**BCL9 – B-cell CLL/lymphoma 9 protein, Homo sapiens**

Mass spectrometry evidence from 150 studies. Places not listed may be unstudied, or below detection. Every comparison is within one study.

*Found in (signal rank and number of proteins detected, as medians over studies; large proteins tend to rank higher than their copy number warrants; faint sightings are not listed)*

NCI-H929 cells	rank 1300 of 8500 (1 study)
JJN-3 cells	rank 1700 of 8400 (1 study)
cancer cell lines	rank 1800 of 7300 (1 study)
Merkel cell carcinoma xenograft tumor (Homo sapiens with Mus musculus)	rank 2800 of 11000 (1 study)
D283 Med cells	rank 3300 of 9600 (1 study)
NT2 cells	rank 2700 of 6100 (2 studies, 1200 to 4200)
SK-MEL-28 cells	rank 3900 of 11000 (1 study)
NT2-D1 cells	rank 2800 of 5000 (1 study)
ovarian clear cell carcinoma cells	rank 3100 of 6100 (1 study)
iPSC-derived cardiomyocytes	rank 3700 of 8600 (2 studies, 3100 to 4200)
SK-N-BE(2) cells	rank 3200 of 6000 (1 study)
Jurkat cells	rank 3700 of 7700 (3 studies, 3400 to 5600)
hESC-derived organoids	rank 3600 of 7200 (1 study)
22Rv1 cells	rank 3600 of 7300 (1 study)
mesenchymal stem cells	rank 3700 of 7500 (1 study)
iPSC-derived neural cells	rank 4000 of 8300 (1 study)
MAST109 cells	rank 4200 of 8700 (1 study)
induced neurons	rank 4000 of 7800 (2 studies, 3500 to 4500)
iPSC-derived neuronal cells	rank 4000 of 7600 (1 study)
Mast97 cells	rank 4300 of 8700 (1 study)
ERα-CALUX cells	rank 3200 of 4700 (1 study)
KCNR cells	rank 4300 of 8700 (1 study)
VCaP cells	rank 4100 of 7100 (1 study)
NB1 cells	rank 4400 of 8300 (2 studies, 3500 to 5400)
iPSC-derived retinal pigment epithelium	rank 4200 of 7600 (1 study)
IMR-90 cells	rank 4400 of 8100 (1 study)
cortical organoids	rank 3800 of 6100 (1 study)
1321N1 cells	rank 5100 of 11000 (1 study)
SH-SY5Y cells	rank 4600 of 8700 (7 studies, 3900 to 5900)
OPM-2 cells	rank 4500 of 8100 (1 study)
embryonic stem cells	rank 4500 of 8100 (4 studies, 3300 to 5000)
telencephalic organoids	rank 3800 of 5900 (1 study)
neural progenitor cells	rank 4300 of 7500 (2 studies, 3900 to 4700)
TT cells	rank 4500 of 8100 (1 study)
iPSC-derived dopaminergic neurons	rank 4800 of 8800 (1 study)
bone marrow plasma cells	rank 4000 of 5900 (1 study)
MD55A3 cells	rank 4500 of 7700 (1 study)
HEK293T cells	rank 4700 of 8500 (7 studies, 2500 to 6200)
LP-1 cells	rank 4700 of 8100 (1 study)
A375 cells	rank 4700 of 8000 (3 studies, 2600 to 5300)
MCF7 cells	rank 4900 of 8900 (1 study)
embryoid bodies	rank 5100 of 9500 (1 study)
MDA-MB-468 cells	rank 5500 of 11000 (1 study)
A2780 cells	rank 4600 of 7600 (2 studies, 3900 to 5300)
U2OS cells	rank 4800 of 8000 (5 studies, 4200 to 6000)
iPSC-derived neurons	rank 4400 of 6600 (1 study)
iPSC-derived midbrain progenitor cells	rank 4400 of 6700 (1 study)
K029A cells	rank 4300 of 6300 (1 study)
induced pluripotent stem cells	rank 4800 of 8000 (9 studies, middle half 3800 to 5100)
germinal vesicle oocytes	rank 4200 of 6000 (1 study)
Huh7 cells	rank 5700 of 11000 (1 study)
T-ALL cells	rank 4800 of 7500 (1 study)
CD34+ hematopoietic stem/progenitor cells	rank 4600 of 7000 (1 study)
melanoma cells	rank 4800 of 7400 (1 study)
lentoid bodies	rank 5200 of 8700 (1 study)
trophectoderm-like cells	rank 5300 of 8600 (1 study)
HAP1 cells	rank 5300 of 8500 (2 studies, 4400 to 6200)
GSC456 glioblastoma stem cells	rank 4900 of 7000 (1 study)
HMy2.C1R cells	rank 5100 of 7700 (1 study)
MM.1S cells	rank 5300 of 8300 (1 study)
MEL202 R625G-DEG cells	rank 5200 of 7900 (1 study)
HCT116 cells	rank 5300 of 8100 (6 studies, 3000 to 6500)
PC-3 cells	rank 5400 of 8300 (2 studies, 5300 to 5600)
iPSC-derived astrocytes (Homo sapiens with JC polyomavirus)	rank 5200 of 7600 (1 study)
LNCaP cells	rank 5700 of 8800 (1 study)
foreskin fibroblasts	rank 5700 of 9000 (1 study)
ovarian tumor	rank 5500 of 8100 (2 studies, 4700 to 6200)
PANC-1 cells	rank 5600 of 8400 (1 study)
HEK293 cells	rank 5700 of 8500 (8 studies, middle half 4800 to 6000)
prostate cancer cells	rank 6300 of 9600 (1 study)
LS180 cells	rank 7200 of 11000 (1 study)

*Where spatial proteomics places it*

nucleus	NCI-H1568 cells, NCI-H1975 cells, NCI-H2009 cells, Flp-In 293 cells
nucleosol	HCC827 cells, MCF7 cells, NCI-H322 cells

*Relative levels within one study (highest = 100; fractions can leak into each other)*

bone cancer cell lines 100, autonomic ganglia cancer cell lines 82, prostate cancer cell lines 80, endometrium cancer cell lines 75, down to pleura cancer cell lines 27
HCC1187 cells 100, HCC1569 cells 72, MCF7 cells 62, LCC2 cells 62, down to HCC1937 cells 41
CAL-51 cells 100, HCC1143 cells 49, HCC1419 cells 34, MCF7 cells 34, down to MDA-MB-157 cells 24
HCC1599 cells 100, SUM185PE cells 95, HCC2157 cells 66, MDA-MB-468 cells 55, down to MDA-MB-231 cells 42
KARPAS-45 cells 100, P12-ICHIKAWA cells 89, RCH-ACV cells 84, ALL-SIL cells 79, down to COG-LL-394h cells 17

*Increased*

EBV infection (2 days) vs uninfected, in primary B cells isolated from human peripheral blood and cultured: 1.4x (n=3)
EBV infection (28 days) vs uninfected, in primary B cells isolated from human peripheral blood and cultured: 3x (n=3)
doxycycline-induced EWSR1-FLI1 knockdown vs untreated, in human CHLA-10 Ewing sarcoma cells with doxycycline-inducible EWSR1-FLI1 shRNA: 2.2x (n=3)
embryoid bodies vs iPSCs, in embryoid bodies differentiated from human hi12 iPSCs vs human hi12 induced pluripotent stem cells: 2.5x (n=3)
HNF4A DNA-binding domain deletion vs wild type, at day 9, in hepatic progenitor cells (day 9 of differentiation) derived from human embryonic stem cells: 9.8x (n=4)
HNF4A SUMO consensus motif mutant (K365R, D367A) vs wild type, at day 9, in hepatic progenitor cells (day 9 of differentiation) derived from human embryonic stem cells: 2.3x (n=4)
FAM134C-GFP rescue vs double knockout without rescue, in human H9 embryonic stem cell-derived induced neurons at day 12 of differentiation: 1.3x (n=3)
iPSC 201B7 vs parental dermal fibroblasts, in human induced pluripotent stem cells 201B7 vs human dermal fibroblasts HDF1388 in culture: quantified only in iPSC (n=3)

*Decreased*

CR-1-31-B (10 nM, 36 h) vs DMSO, in human A375 melanoma cells: 1.7x (n=4)
cortical organoids (IDMA medium) vs undifferentiated iPSCs, in 10-week cortical organoids differentiated from human induced pluripotent stem cells vs human induced pluripotent stem cells (UCLiOO017-A-1 line): 2.3x (n=3)
5 µM FRB44 vs untreated, in patient-derived GNS166 glioma stem cells cultured as adherent neural stem cell cultures: 2.3x (n=4)
5 µM FRB56 vs untreated, in patient-derived GNS166 glioma stem cells cultured as adherent neural stem cell cultures: 2.1x (n=4)
BI03058451 (1 µM, 24 h) vs DMSO, in human HEK293 cells: 1.3x (n=3)
NDUFB10 knockout vs wild type, in human HEK293T cells: quantified only in wild type (n=3)
MG132 vs DMSO in complete medium, in human HEK293T cells: 1.6x (n=4)
MG132 vs DMSO in cysteine-free medium, in human HEK293T cells: 1.5x (n=4)
Inflachromene (5 days) vs untreated, in proliferative early-passage human IMR90 lung fibroblasts: 1.6x (n=3)
ATG12 knockout vs wild type, in day-12 induced neurons derived from human H9 embryonic stem cells: 1.7x (n=3)
9 days of differentiation vs undifferentiated iPSCs, in human iPSC-derived NGN2-induced glial-free excitatory neurons (igNeurons) differentiated from iPSCs: 2.5x (n=3)
day 40 neurons vs undifferentiated iPSCs, in human iPSC-derived NGN2-induced glial-free excitatory neurons (igNeurons) differentiated from iPSCs: 12x (n=3)
day 60 vs day 5 of maturation, wild type, in human iPSC-derived cardiomyocytes: 6.9x (n=3)
day 17 of differentiation vs day 0, in human induced pluripotent stem cells differentiated into keratinocytes in culture: 2x (n=5)
day 3 of neuronal differentiation vs undifferentiated iPSCs, in human KOLF2.1J iPSCs differentiated into neurons in culture: 2.2x (n=5)
day 7 of neuronal differentiation vs undifferentiated iPSCs, in human KOLF2.1J iPSCs differentiated into neurons in culture: 3x (n=5)
day 10 of neuronal differentiation vs undifferentiated iPSCs, in human KOLF2.1J iPSCs differentiated into neurons in culture: 2.9x (n=5)
day 14 of neuronal differentiation vs undifferentiated iPSCs, in human KOLF2.1J iPSCs differentiated into neurons in culture: 2.6x (n=5); this study has 2 more such comparisons
day 3 vs day 0 of doxycycline-induced NGN3 differentiation, in human NGN3-inducible iPSC-derived neurons (NGN3m line) differentiated in culture: quantified only in Day 0 (n=3)
day 5 vs day 0 of doxycycline-induced NGN3 differentiation, in human NGN3-inducible iPSC-derived neurons (NGN3m line) differentiated in culture: quantified only in Day 0 (n=3)
day 4 of differentiation vs day 0 iPSCs, in human Ff-I01 iPSCs differentiated into hepatocyte-like cells in 2D culture: 2x (n=2)
day 7 of differentiation vs day 0 iPSCs, in human Ff-I01 iPSCs differentiated into hepatocyte-like cells in 2D culture: 2.7x (n=3)
day 9 of differentiation vs day 0 iPSCs, in human Ff-I01 iPSCs differentiated into hepatocyte-like cells in 2D culture: 1.5x (n=3)
day 11 of differentiation vs day 0 iPSCs, in human Ff-I01 iPSCs differentiated into hepatocyte-like cells in 2D culture: 1.6x (n=3); this study has 3 more such comparisons
erdafitinib-resistant vs parental, in human JMSU1 bladder cancer cells: 1.6x (n=3)
RMC-7977 (168 h) vs DMSO, in human PANC-1 pancreatic cancer cells: 1.5x (n=3)
day 59 duct-like organoids vs day 13 pancreatic progenitors, in pancreatic cells differentiated in vitro from human embryonic stem cell line HUES8: 1.6x (n=3)
day 8 vs day 0 of neuronal induction, 2D culture, in human ReNcell neural stem cells differentiated into neurons: 1.3x (n=2)
day 18 vs day 0 of neuronal induction, 3D culture, in human ReNcell neural stem cells differentiated into neurons: 1.5x (n=2)
temozolomide for 6 days vs untreated, in human U251 glioblastoma cells under continuous temozolomide treatment: 1.9x (n=5)
temozolomide for 10 days vs untreated, in human U251 glioblastoma cells under continuous temozolomide treatment: 1.7x (n=5)

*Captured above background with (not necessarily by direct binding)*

N-terminal miniTurbo-SOX10 pull-down vs NLS-miniTurbo control, in streptavidin pull-downs of biotinylated proteins from human A375 melanoma cells expressing miniTurbo-tagged SOX10 vs streptavidin pull-downs of biotinylated proteins from human A375 melanoma cells expressing nuclear-localized miniTurbo: quantified only in mT-SOX10 (n=3)
BirA*-TLK2 pull-down vs BirA* alone, in streptavidin pull-downs of biotinylated proteins from human AD-293 cells transiently expressing BirA* fusions, grown with biotin: 3.8x (n=9)
PLK1-3HA pull-down vs control pull-down, in anti-HA pull-downs from human cultured cells arrested in mitosis with nocodazole and treated with BI-2536: quantified only in PLK1-3HA (n=6)
BirA*-CAPAM pull-down vs BirA* alone, in streptavidin BioID pull-downs from human HEK293 T-REx Flp-In cells: quantified only in CAPAM bait (n=3)
TurboID-PARP7 pull-down vs parental cells without TurboID, in streptavidin pull-downs of biotinylated proteins from human HAP1 cells: quantified only in TurboID-PARP7 (n=3)
GSE1-V5 pull-down vs untagged control pull-down, both etoposide-treated, in anti-V5 pull-downs from human HAP1 cells: 2.3x (n=3)
PSMA4-miniTurbo pull-down vs miniTurbo-only control pull-down, both untreated, in streptavidin pull-downs of biotinylated proteins from human HEK293 (Flp-In T-REx) cells expressing PSMA4-miniTurbo vs streptavidin pull-downs of biotinylated proteins from human HEK293 (Flp-In T-REx) cells expressing miniTurbo alone: 2.2x (n=4)
BioID-Myc-EYA4 pull-down vs BioID-Myc alone, in streptavidin pull-downs of biotinylated proteins from human HEK293T cells expressing BioID-Myc constructs: 14x (n=4)
TRMT112-BirA* pull-down vs BirA* alone, in BioID streptavidin pull-downs from human HEK293T cells: 5.8x (n=5)
TRMT112-BirA* pull-down vs eGFP-BirA*, in BioID streptavidin pull-downs from human HEK293T cells: 4.8x (n=5)
MAFG miniTurbo pull-down (DMSO) vs NLS-miniTurbo control, in streptavidin pull-downs of biotinylated proteins from human HEK293T cells expressing miniTurbo fusions: 16x (n=2)
ZNF746 miniTurbo pull-down (DMSO) vs NLS-miniTurbo control, in streptavidin pull-downs of biotinylated proteins from human HEK293T cells expressing miniTurbo fusions: quantified only in ZNF746 DMSO (n=3)
VPS72 antibody IP vs GFP antibody IP, in native mononucleosome chromatin immunoprecipitates from human HEK293T cells: quantified only in VPS72 IP (n=2)
C/EBPα p30-BirA vs BirA alone, in neutravidin pull-downs of biotinylated proteins from human NB4 cells expressing BirA ligase: quantified only in p30-BirA (n=4)
TurboID-PML 3MAS mutant vs TurboID alone, in streptavidin pull-downs from human U2OS cell lines stably expressing TurboID constructs: quantified only in PML 3MAS (n=3)
myc-BirA*-TLE1 proximity labelling vs myc-BirA* alone, in streptavidin pull-downs from human U2OS cells expressing myc-BirA* constructs: 67x (n=2)
myc-BirA*-TLE3 proximity labelling vs myc-BirA* alone, in streptavidin pull-downs from human U2OS cells expressing myc-BirA* constructs: 120x (n=2)

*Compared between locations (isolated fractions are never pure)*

nuclear fraction vs cytoplasmic fraction, in Homo sapiens HEK293F cells: quantified only in nucleus input (n=4)

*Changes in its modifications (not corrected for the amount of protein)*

K171 acetylation (O00512): HDAC3 knockout with catalytically inactive HDAC3 vs wild type, in human HAP1 cells: 1.7x lower (n=3)
K418 acetylation (O00512): KANSL2 knockout vs wild type, in human JJN3 multiple myeloma cells: 1.8x higher (n=4)
K86 acetylation (O00512): KANSL2 knockout vs wild type, in human JJN3 multiple myeloma cells: 1.4x higher (n=4)
S102 phosphorylation (O00512): 30 min anti-IgM stimulation vs unstimulated, both with DMSO solvent, in human BL-2 Burkitt lymphoma cells: 2.3x higher (n=2)
S104 phosphorylation (O00512): 30 min anti-IgM stimulation vs unstimulated, both with DMSO solvent, in human BL-2 Burkitt lymphoma cells: 1.8x higher (n=2)
S104 phosphorylation (O00512): 10% serum (10 min) vs untreated, in human BT-474 cells: 3.2x higher (n=4)
S104 phosphorylation (O00512): 10% serum (10 min) vs untreated, in human cardiac myocytes (HCM) in culture: 1.6x higher (n=4)
S104 phosphorylation (O00512): 10% serum (10 min) vs untreated, in human DLD-1 cells: 5.6x higher (n=4)
S104 phosphorylation (O00512): Humanin (200 nM, 15 min) vs untreated, in patient-derived glioblastoma stem-like cells grown in culture: 3.9x lower (n=3)
S104 phosphorylation (O00512): 10% serum (10 min) vs untreated, in human HaCaT cells: 10x higher (n=4)
S104 phosphorylation (O00512): 10% serum (10 min) vs untreated, in human MIA PaCa-2 cells: 1.7x higher (n=4)
S104 phosphorylation (O00512): 10% serum (10 min) vs untreated, in human ML-1 cells: 2.2x higher (n=4)
S104 phosphorylation (O00512): additional 10% serum (10 min) vs untreated, in human SU-DHL-4 cells: 2.8x higher (n=4)
S104 phosphorylation (O00512): 10 µM L41 (72 h) vs untreated, in human U251 glioblastoma cells: 2.3x higher (n=4)
S104 phosphorylation (O00512): 10 µM ALGERNON (72 h) vs untreated, in human U251 glioblastoma cells: 1.6x lower (n=4)
S104 phosphorylation (O00512): trametinib (1 µM, 2 h) vs DMSO, in human WM239a melanoma cells stably expressing BRAF V600E: 3.4x lower (n=4)
S1044 phosphorylation (O00512): 10% serum (10 min) vs untreated, in human ML-1 cells: 14x lower (n=4)
S107 phosphorylation (O00512): 30 min anti-IgM stimulation vs unstimulated, both with DMSO solvent, in human BL-2 Burkitt lymphoma cells: 1.4x higher (n=2)
S107 phosphorylation (O00512): 10% serum (10 min) vs untreated, in human BT-474 cells: 5.7x lower (n=4)
S107 phosphorylation (O00512): doxycycline-induced KRAS G12D vs vehicle, in human iPSC-derived alveolar epithelial type 2 cells carrying doxycycline-inducible KRAS G12D: 1.3x lower (n=4)
S107 phosphorylation (O00512): cisplatin for 24 h vs untreated, V5 control cells, in human OVCAR5 ovarian cancer cells: 2x higher (n=4)
S107 phosphorylation (O00512): cisplatin for 24 h vs untreated, V5-CT45 cells, in human OVCAR5 ovarian cancer cells: 2.1x higher (n=4)
S11 phosphorylation (O00512): vvDD-IL2 vaccinia virus infection vs mock, in human PANC-1 pancreatic carcinoma cells: 1.3x lower (n=4)
S18 phosphorylation (O00512): 4 days vs 0 min of differentiation, in human pluripotent stem cells differentiating into cerebral organoids: 1.6x higher (n=4)
S18 phosphorylation (O00512): 8 days vs 0 min of differentiation, in human pluripotent stem cells differentiating into cerebral organoids: 1.4x higher (n=4)
S19 phosphorylation (O00512): 4 days vs 0 min of differentiation, in human pluripotent stem cells differentiating into cerebral organoids: 1.6x higher (n=4)
S19 phosphorylation (O00512): 8 days vs 0 min of differentiation, in human pluripotent stem cells differentiating into cerebral organoids: 1.5x higher (n=4)
S19 phosphorylation (O00512): MRTX1257 (72 h) vs DMSO, in human SW837 colorectal cancer cells: 1.4x higher (n=4)
S278 phosphorylation (O00512): MRTX1257 (24 h) vs DMSO, in human NCI-H358 lung cancer cells: 1.4x higher (n=4)
S278 phosphorylation (O00512): FGF4 (1 h) vs untreated, in human MCF-7 breast cancer cells: 1.7x lower (n=3)
S278 phosphorylation (O00512): vvDD-IL2 vaccinia virus infection vs mock, in human PANC-1 pancreatic carcinoma cells: 1.8x lower (n=4)
S278 phosphorylation (O00512): 4 days vs 0 min of differentiation, in human pluripotent stem cells differentiating into cerebral organoids: 1.6x higher (n=4)
S278 phosphorylation (O00512): 8 days vs 0 min of differentiation, in human pluripotent stem cells differentiating into cerebral organoids: 1.4x higher (n=4)
S278 phosphorylation (O00512): 10 µM L41 (72 h) vs untreated, in human U251 glioblastoma cells: 1.7x higher (n=4)
S288 phosphorylation (O00512): 10% serum (10 min) vs untreated, in human HepG2 cells: 220x lower (n=4)
S291 phosphorylation (O00512): 10% serum (10 min) vs untreated, in human ML-1 cells: 130x higher (n=4)
S291 phosphorylation (O00512): DYRK1B-SFB overexpression (doxycycline, 36 h) vs DYRK1B control line, in human RPE1 epithelial cells: 1.4x higher (n=2)
S35 phosphorylation (O00512): 4 days vs 0 min of differentiation, in human pluripotent stem cells differentiating into cerebral organoids: 1.5x higher (n=4)
S62 phosphorylation (O00512): 30 min anti-IgM stimulation vs unstimulated, both with DMSO solvent, in human BL-2 Burkitt lymphoma cells: 1.6x lower (n=2)
S62 phosphorylation (O00512): vvDD-IL2 vaccinia virus infection vs mock, in human PANC-1 pancreatic carcinoma cells: 2.2x lower (n=4)
S687 phosphorylation (O00512): MRTX1257 (24 h) vs DMSO, in human NCI-H358 lung cancer cells: 1.6x higher (n=4)
S687 phosphorylation (O00512): activation for 6 h vs unstimulated, in human Jurkat T cells: 1.8x lower (n=3)
S687 phosphorylation (O00512): vvDD-IL2 vaccinia virus infection vs mock, in human PANC-1 pancreatic carcinoma cells: 1.5x lower (n=4)
S687 phosphorylation (O00512): 4 days vs 0 min of differentiation, in human pluripotent stem cells differentiating into cerebral organoids: 1.4x higher (n=4)
S687 phosphorylation (O00512): 8 days vs 0 min of differentiation, in human pluripotent stem cells differentiating into cerebral organoids: 1.5x higher (n=4)
S857 phosphorylation (O00512): 1 day vs 0 min of differentiation, in human pluripotent stem cells differentiating into cerebral organoids: 1.3x higher (n=4)
S857 phosphorylation (O00512): 4 days vs 0 min of differentiation, in human pluripotent stem cells differentiating into cerebral organoids: 2.1x higher (n=4)
S857 phosphorylation (O00512): 8 days vs 0 min of differentiation, in human pluripotent stem cells differentiating into cerebral organoids: 2x higher (n=4)
S865 phosphorylation (O00512): 30 min anti-IgM stimulation vs unstimulated, both with DMSO solvent, in human BL-2 Burkitt lymphoma cells: 1.9x higher (n=2)
S873 phosphorylation (O00512): 10% serum (10 min) vs untreated, in human cardiac myocytes (HCM) in culture: 7.7x higher (n=4)
S878 phosphorylation (O00512): 10% serum (10 min) vs untreated, in human BT-474 cells: 2.7x lower (n=4)
S878 phosphorylation (O00512): 10% serum (10 min) vs untreated, in human cardiac myocytes (HCM) in culture: 7.2x lower (n=4)
S878 phosphorylation (O00512): 10% serum (10 min) vs untreated, in human DLD-1 cells: 4x lower (n=4)
S878 phosphorylation (O00512): 10% serum (10 min) vs untreated, in human ML-1 cells: 5.2x lower (n=4)
S885 phosphorylation (O00512): 30 min anti-IgM stimulation vs unstimulated, both with DMSO solvent, in human BL-2 Burkitt lymphoma cells: 1.5x higher (n=2)
S885 phosphorylation (O00512): 10% serum (10 min) vs untreated, in human ML-1 cells: 6.5x lower (n=4)
S885 phosphorylation (O00512): vvDD-IL2 vaccinia virus infection vs mock, in human PANC-1 pancreatic carcinoma cells: 1.3x lower (n=4)
S890 phosphorylation (O00512): 10% serum (10 min) vs untreated, in human cardiac myocytes (HCM) in culture: 30x lower (n=4)
S890 phosphorylation (O00512): 10% serum (10 min) vs untreated, in human HaCaT cells: 4x lower (n=4)
S907 phosphorylation (O00512): 1Ins analog (10 nM, 15 min) vs unstimulated, in human SH-SY5Y neuroblastoma cells, serum-starved for 4 h: 1.7x higher (n=6)
S907 phosphorylation (O00512): 4 days vs 0 min of differentiation, in human pluripotent stem cells differentiating into cerebral organoids: 2.2x higher (n=4)
S917 phosphorylation (O00512): MRTX1257 (24 h) vs DMSO, in human NCI-H358 lung cancer cells: 1.5x higher (n=4)
S917 phosphorylation (O00512): vvDD-IL2 vaccinia virus infection vs mock, in human PANC-1 pancreatic carcinoma cells: 1.9x lower (n=4)
S917 phosphorylation (O00512): 1 day vs 0 min of differentiation, in human pluripotent stem cells differentiating into cerebral organoids: 1.4x higher (n=4)
S917 phosphorylation (O00512): 4 days vs 0 min of differentiation, in human pluripotent stem cells differentiating into cerebral organoids: 2x higher (n=4)
S917 phosphorylation (O00512): 8 days vs 0 min of differentiation, in human pluripotent stem cells differentiating into cerebral organoids: 1.8x higher (n=4)
T115 phosphorylation (O00512): 30 min anti-IgM stimulation vs unstimulated, both with DMSO solvent, in human BL-2 Burkitt lymphoma cells: 1.4x lower (n=2)
T115 phosphorylation (O00512): 10% serum (10 min) vs untreated, in human BT-474 cells: 6.6x lower (n=4)
T115 phosphorylation (O00512): MRTX1257 (24 h) vs DMSO, in human NCI-H358 lung cancer cells: 1.9x higher (n=4)
T115 phosphorylation (O00512): MRTX1257 (72 h) vs DMSO, in human NCI-H358 lung cancer cells: 1.4x higher (n=4)
T115 phosphorylation (O00512): MRTX1257 (24 h) vs DMSO, in human MIA PaCa-2 pancreatic cancer cells: 1.3x higher (n=4)
T115 phosphorylation (O00512): 10% serum (10 min) vs untreated, in human ML-1 cells: 2x lower (n=4)
T115 phosphorylation (O00512): vvDD-IL2 vaccinia virus infection vs mock, in human PANC-1 pancreatic carcinoma cells: 1.6x lower (n=4)
T115 phosphorylation (O00512): 1 day vs 0 min of differentiation, in human pluripotent stem cells differentiating into cerebral organoids: 1.5x higher (n=4)
T115 phosphorylation (O00512): 4 days vs 0 min of differentiation, in human pluripotent stem cells differentiating into cerebral organoids: 2.4x higher (n=4)
T115 phosphorylation (O00512): 8 days vs 0 min of differentiation, in human pluripotent stem cells differentiating into cerebral organoids: 2.9x higher (n=4)
T139 phosphorylation (O00512): 10% serum (10 min) vs untreated, in human MIA PaCa-2 cells: 12x lower (n=4)
T155 phosphorylation (O00512): MRTX1257 (24 h) vs DMSO, in human NCI-H358 lung cancer cells: 1.6x higher (n=4)
T155 phosphorylation (O00512): cisplatin for 24 h vs untreated, V5 control cells, in human OVCAR5 ovarian cancer cells: 2.8x higher (n=4)
T155 phosphorylation (O00512): cisplatin for 24 h vs untreated, V5-CT45 cells, in human OVCAR5 ovarian cancer cells: 1.8x higher (n=4)
T155 phosphorylation (O00512): SCF (30 min) vs untreated, in human skin-derived mast cells cultured from skin: 1.8x lower (n=3)
T155 phosphorylation (O00512): SCF (30 min) vs untreated, in human skin-derived mast cells cultured from foreskin tissue: 1.8x lower (n=3)
T155 phosphorylation (O00512): 1 day vs 0 min of differentiation, in human pluripotent stem cells differentiating into cerebral organoids: 1.4x higher (n=4)
T155 phosphorylation (O00512): 4 days vs 0 min of differentiation, in human pluripotent stem cells differentiating into cerebral organoids: 2.1x higher (n=4)
T155 phosphorylation (O00512): 8 days vs 0 min of differentiation, in human pluripotent stem cells differentiating into cerebral organoids: 1.9x higher (n=4)
T155 phosphorylation (O00512): 10 µM L41 (72 h) vs untreated, in human U251 glioblastoma cells: 1.7x higher (n=4)
T257 phosphorylation (O00512): 10% serum (10 min) vs untreated, in human BT-474 cells: 3.4x lower (n=4)
T257 phosphorylation (O00512): 10% serum (10 min) vs untreated, in human cardiac myocytes (HCM) in culture: 5.4x lower (n=4)
T257 phosphorylation (O00512): 10% serum (10 min) vs untreated, in human ML-1 cells: 5.4x lower (n=4)
T315 phosphorylation (O00512): 30 min anti-IgM stimulation vs unstimulated, both with DMSO solvent, in human BL-2 Burkitt lymphoma cells: 1.4x lower (n=2)
T315 phosphorylation (O00512): vvDD-IL2 vaccinia virus infection vs mock, in human PANC-1 pancreatic carcinoma cells: 1.4x lower (n=4)
T315 phosphorylation (O00512): DYRK1B-SFB overexpression (doxycycline, 36 h) vs DYRK1B control line, in human RPE1 epithelial cells: 1.4x higher (n=2)
T315 phosphorylation (O00512): kinase-dead DYRK1A(K188R)-SFB vs wild-type DYRK1A-SFB overexpression, in human RPE-1 retinal pigment epithelial cells: 1.4x lower (n=4)
T315 phosphorylation (O00512): 4 days vs 0 min of differentiation, in human pluripotent stem cells differentiating into cerebral organoids: 1.6x higher (n=4)
T315 phosphorylation (O00512): 8 days vs 0 min of differentiation, in human pluripotent stem cells differentiating into cerebral organoids: 1.5x higher (n=4)
T867 phosphorylation (O00512): 10% serum (10 min) vs untreated, in human cardiac myocytes (HCM) in culture: 30x higher (n=4)